## Protein max (Max), Mus musculus [P28574]

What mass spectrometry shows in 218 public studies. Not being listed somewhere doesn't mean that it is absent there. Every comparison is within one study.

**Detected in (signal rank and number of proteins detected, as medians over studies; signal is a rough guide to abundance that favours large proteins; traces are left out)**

  BMA3.1A7 cells	#930 of 5500 (1 study)
  bone marrow inflammatory monocytes	#1000 of 6700 (1 study)
  orthotopic ovarian tumor	#450 of 930 (1 study)
  naive CD8+ T cells	#1100 of 4700 (2 studies, 910 to 1200)
  BV-2 cells	#1400 of 6200 (3 studies, 460 to 2100)
  lung tumor-derived cells	#880 of 1800 (1 study)
  J774A.1 cells	#1800 of 5900 (1 study)
  pluripotent stem cells	#2000 of 7000 (1 study)
  small cell lung cancer cells	#1800 of 5700 (1 study)
  mast cells	#2000 of 6600 (1 study)
  IMG microglial cells	#2300 of 7700 (2 studies, 2200 to 2400)
  thymus	#2300 of 7900 (2 studies, 2200 to 2400)
  pancreatic cancer organoids	#1900 of 5100 (1 study)
  naive CD4+ T cells	#1700 of 4200 (2 studies, 920 to 2500)
  CD8+ T cells	#2200 of 6800 (10 studies, middle half 1700 to 2400)
  CD4+ T cells	#2200 of 6600 (6 studies, 850 to 3100)
  immortalized bone marrow-derived macrophages	#1800 of 4400 (5 studies, 890 to 2000)
  small intestine	#2000 of 5200 (1 study)
  intestine	#2500 of 7800 (2 studies, 2100 to 2800)
  B cells	#2200 of 6000 (1 study)
  MutuDC cells	#2300 of 6400 (1 study)
  CGR8 cells	#2300 of 6000 (1 study)
  hepatoma cells	#2700 of 8600 (1 study)
  ML-1 cells	#2500 of 7000 (1 study)
  femur	#2400 of 6200 (1 study)
  spleen	#2700 of 7800 (8 studies, middle half 2600 to 3200)
  NIH-3T3 cells	#2500 of 6800 (2 studies, 2100 to 2900)
  RAW264.7 cells	#2300 of 5300 (3 studies, 1300 to 2700)
  kidney glomerulus	#3000 of 8800 (1 study)
  Ba/F3 cells	#2400 of 5700 (1 study)
  colon epithelium (Mus musculus with Citrobacter rodentium)	#2600 of 6300 (1 study)
  midbrain	#2300 of 5100 (1 study)
  cancer-associated fibroblasts	#2400 of 5500 (1 study)
  microglia	#2700 of 6700 (6 studies, 1900 to 3400)
  neuroblastoma tumor	#3000 of 8200 (2 studies, 2900 to 3100)
  γδT17 cells	#2600 of 6100 (1 study)
  blastocyst	#2400 of 5200 (2 studies, 1800 to 3000)
  bone marrow neutrophils	#2100 of 4100 (2 studies, 1700 to 2600)
  blood progenitor cells	#3100 of 8300 (1 study)
  marginal zone B cells	#2400 of 4900 (1 study)
  splenic marginal zone B cells	#2400 of 4900 (1 study)
  brain endothelial cells	#1900 of 3100 (1 study)
  peritoneal exudate cells	#2400 of 4700 (1 study)
  forearm bone	#2800 of 6400 (1 study)
  peritoneal mast cells	#2400 of 4700 (1 study)
  induced regulatory T cells	#2100 of 3800 (1 study)
  lung neutrophils	#2300 of 4200 (1 study)
  blood myeloid cells	#2700 of 6000 (1 study)
  mIMCD3 cells	#2600 of 5400 (1 study)
  peritoneal macrophages	#2900 of 6800 (1 study)
  ovary	#3200 of 7900 (1 study)
  Hoxb8 progenitor cells	#2500 of 4800 (1 study)
  inhibitory forebrain neurons	#2200 of 3800 (1 study)
  pelvis	#2800 of 6100 (1 study)
  pre-B cells	#2000 of 3100 (1 study)
  hepatocytes	#3200 of 7600 (3 studies, 2600 to 5300)
  spleen T cells	#2100 of 3300 (1 study)
  natural killer cells	#2500 of 4600 (1 study)
  pancreatic cancer cells	#3100 of 7100 (1 study)
  cortical neurons	#3100 of 6900 (3 studies, 1800 to 5700)
  hematopoietic progenitor cells	#3000 of 6600 (1 study)
  embryonic stem cells	#2600 of 5000 (23 studies, middle half 2000 to 3000)
  bone marrow monocytes	#2400 of 4100 (1 study)
  B16-F10 cells	#3200 of 7400 (1 study)
  morula	#2200 of 3300 (1 study)
  E0771 cells	#3000 of 6000 (1 study)
  retina	#2700 of 4800 (5 studies, 1800 to 3100)
  posterior presomitic mesoderm	#3300 of 7400 (1 study)
  somites	#3400 of 7500 (1 study)
  immortalized macrophages	#2800 of 4900 (1 study)
  mammary xenograft tumor (Homo sapiens with Mus musculus)	#3500 of 8100 (1 study)
  spleen B cells	#3000 of 5900 (2 studies, 2500 to 3600)
  intestinal epithelial cells	#3400 of 7300 (1 study)
  spinal cord macrophages	#3600 of 8400 (1 study)
  anterior presomitic mesoderm	#3500 of 7500 (1 study)
  pancreatic epithelial cells	#3000 of 5400 (1 study)
  lung	#3200 of 6300 (5 studies, 1700 to 5000)
  Hepa 1-6 cells	#3200 of 6100 (2 studies, 1400 to 5000)
  lineage-negative bone marrow cells	#2600 of 4000 (1 study)
  T cells	#3200 of 6100 (3 studies, 2100 to 3800)
  bone marrow pro/pre-B cells	#2700 of 4200 (1 study)
  cardiac outflow tract	#3300 of 6200 (1 study)
  activated B cells	#3800 of 7800 (2 studies, 3000 to 4600)
  cerebellum	#3700 of 6900 (3 studies, 3200 to 3700)
  glomerulus	#3500 of 6300 (3 studies, 3000 to 3700)
  cultured microglia	#3700 of 7000 (1 study)
  lung tumor	#3300 of 5500 (1 study)
  activated CD4+ T cells	#3000 of 4600 (2 studies, 2700 to 3300)
  bone marrow-derived macrophages	#3500 of 6300 (6 studies, 1500 to 3700)
  preCFU-E bone marrow progenitors	#3000 of 4400 (1 study)
  large intestine	#3800 of 7300 (1 study)
  splenic red pulp macrophages	#3600 of 6400 (1 study)
  AML cells	#3400 of 5600 (1 study)
  gastruloids	#3200 of 5000 (1 study)
  liver	#3700 of 6600 (5 studies, 2400 to 5800)
  spinal cord stem cell cultures	#3300 of 4900 (1 study)
  embryo	#3400 of 5400 (2 studies, 3400 to 3500)
  liver sinusoidal endothelial cells	#3800 of 6500 (1 study)
  colon epithelial cells	#3900 of 6800 (1 study)
  C2C12 cells	#4100 of 7200 (1 study)
  podocytes	#4100 of 7400 (1 study)
  Th2 cells	#4100 of 7200 (2 studies, 3300 to 4800)
  kidney	#4400 of 8200 (3 studies, 4100 to 5000)
  head	#3700 of 5800 (1 study)
  fibroblasts	#4300 of 7900 (1 study)
  embryonic cerebral cortex	#3800 of 6200 (2 studies, 3600 to 4100)
  cytotoxic T cells	#4000 of 6700 (4 studies, 3300 to 4100)
  colon	#4400 of 8200 (4 studies, 2900 to 6000)
  embryonic fibroblasts	#4200 of 6700 (12 studies, middle half 3400 to 4500)
  cerebral cortex	#4200 of 6300 (1 study)
  pancreas	#4700 of 7900 (1 study)
  gonadal adipose tissue	#4300 of 6400 (1 study)
  sciatic nerve	#4600 of 7100 (2 studies, 4500 to 4700)
  brain	#5200 of 9100 (2 studies, 4500 to 6000)
  hippocampus	#4600 of 6500 (3 studies, 3000 to 4800)
  testis	#5600 of 9600 (2 studies, 4600 to 6700)
  gonadal white adipocytes	#5100 of 7600 (1 study)
  glomeruli	#6200 of 9700 (1 study)
  dorsal root ganglion	#6000 of 8800 (2 studies, 5400 to 6700)

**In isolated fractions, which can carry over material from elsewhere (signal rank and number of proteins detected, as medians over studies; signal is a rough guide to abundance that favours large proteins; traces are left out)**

  embryonic stem cells, nucleus	#760 of 4900 (2 studies, 550 to 980)
  embryonic stem cells, chromatin	#780 of 4200 (3 studies, 75 to 970)
  stem cells, chromatin	#840 of 4300 (1 study)
  C2C12 cells, nucleus	#1500 of 5800 (1 study)
  bone marrow, cytoplasm	#2000 of 7300 (1 study)

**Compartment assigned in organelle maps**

  nuclear chromatin	E14TG2a cells
  chromatin	E14TG2a cells

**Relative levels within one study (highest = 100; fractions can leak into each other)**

  BV-2 cells 100, microglia 87, cultured microglia 27
  small intestine 100, large intestine 38, heart 30, gonadal adipose tissue 27, down to lung 17
  fractions of neural stem cells: nucleus 100, whole 78, cytosol 44

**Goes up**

  cytoplasmic fraction of bone marrow cells from INR leukemic mice co-cultured with bone marrow endothelial cells | Compound 27 Elovl1 inhibitor (5 days) vs vehicle | 1.5× (n=3)
  mouse embryonic fibroblasts and early iPSC colonies during reprogramming with Yamanaka factors | CYLD-deficient vs wild-type, day 4 of reprogramming | 1.8× (n=3)
  immortalized mouse macrophages (wild type) | LPS (6 h) vs untreated | 2.3× (n=3)
  intestinal epithelial cells isolated from the colon of mice | wild-type Citrobacter rodentium infection vs uninfected | 1.8× (n=2)
  macrophages differentiated in culture from mouse Hoxb8 progenitors with M-CSF | LPS (100 ng/ml, 24 h) vs untrained | 1.6× (n=4)
  macrophages differentiated in culture from mouse Hoxb8 progenitors with M-CSF | poly(I:C) (10 µg/ml, 24 h) vs untrained | 1.9× (n=4)
  mouse embryonic fibroblast (MEF) cells | osmotic stress (sucrose 450 mosm/L, 24 h) vs control medium, both Bpgm knockdown | 2.4× (n=5)
  sorted male germ cells from mouse testis | round spermatids vs late diplotene spermatocytes | 1.7× (n=3)

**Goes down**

  brain of C57BL/6J mice | 4 weeks vs 1 week of age | 1.7× (n=9)
  primary CD4+ T cells from mice transduced with an empty vector | CD3/CD28 activation for 24 h vs non-stimulated, empty vector | 1.5× (n=4)
  primary CD4+ T cells from mice transduced with an empty vector | CD3/CD28 activation for 48 h vs non-stimulated, empty vector | 2.6× (n=4)
  in vitro activated cytotoxic T lymphocytes from mouse, maintained in IL-2 | Usp30 knockout vs wild type, both restimulated with anti-CD3 for 4.5 h | 1.5× (n=4)
  in vitro activated cytotoxic T lymphocytes from mouse, maintained in IL-2 | Usp30 knockout vs wild type, both restimulated with anti-CD3 for 4.5 h plus cycloheximide | 1.5× (n=4)
  mouse EPP2 pancreatic cancer cells with doxycycline-induced Cas9 | Ctu1 knockout vs control, both with 50 nM rapamycin | 1.6× (n=5)
  neutrophils differentiated from mouse Hoxb8 cells for 4 days vs mouse Hoxb8 cell-derived progenitors, before differentiation | day 4 neutrophils vs day 0 progenitors, control cells | 2.6× (n=3)
  kidney of C57BL/6J mice | 4 weeks vs 1 week of age | 1.9× (n=10)
  neural retina of mice at postnatal day 18 | rd10 (vehicle-treated) vs normal C57BL/6J | 1.6× (n=4)
  primary hepatocytes isolated from liver of adult male C57BL/6NTac mice and 2D-cultured vs liver of adult male C57BL/6NTac mice | 24 h 2D culture of primary hepatocytes vs whole liver | quantified only in Liver (n=8)
  sorted male germ cells from mouse testis | early diplotene vs late pachytene spermatocytes | 1.5× (n=3)
  subcutaneous white adipose tissue of male C57BL/6J mice | cold (5 °C) vs thermoneutral (30 °C), 3 weeks | 1.5× (n=5)

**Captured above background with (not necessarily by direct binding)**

  anti-HA pull-downs from mouse B3 pre-B cells | HA-IKZF1 wild-type pull-down vs control cells pull-down | quantified only in IKZF1 wild type (n=3)
  biotin-phenol proximity-labeled streptavidin pull-downs from AAV-infected primary mouse cortical neurons | APEX2-CDK3 proximity labeling vs control AAV | quantified only in APEX2-CDK3 (n=3)
  streptavidin pull-downs of nuclear lysates from mouse embryonic stem cells expressing BASU-tagged constructs | TAF3 reader-BASU pull-down vs nuclear BASU alone | 2.2× (n=4)
  anti-FLAG pull-downs from nuclear extracts of mouse embryonic stem cells | Flag-SUZ12-L pull-down vs untagged Suz12 knockout | quantified only in SUZ12-L rescue (n=3)
  anti-KLF5 and control IgG immunoprecipitations from mouse E14 embryonic stem cells | KLF5 antibody pull-down vs IgG control | quantified only in ESC KLF5 (n=3)

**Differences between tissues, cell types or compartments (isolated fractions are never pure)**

  Mus musculus | cerebellum vs frontal cortex | 1.7× higher (n=8)
  Mus musculus | kidney vs brain | 1.3× higher (n=2)
  Mus musculus nuclear extract | kidney vs liver, ZT4 | 2.6× higher (n=3)
  mouse neural stem cells | nucleus vs cytosol | 2× higher (n=4)

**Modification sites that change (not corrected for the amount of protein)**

  S11 phosphorylation (P28574): mouse 3T3-L1 adipocytes differentiated in culture | TNF vs untreated, both insulin-stimulated | 2.3× higher (n=4)
  S11 phosphorylation (P28574): mouse Ba/F3 pro-B cells expressing JAK2 | EPO vs untreated, wild-type JAK2 | 1.8× higher (n=4)
  S11 phosphorylation (P28574): mouse Ba/F3 pro-B cells expressing JAK2 | ruxolitinib and EPO vs EPO alone, wild-type JAK2 | 1.7× lower (n=4)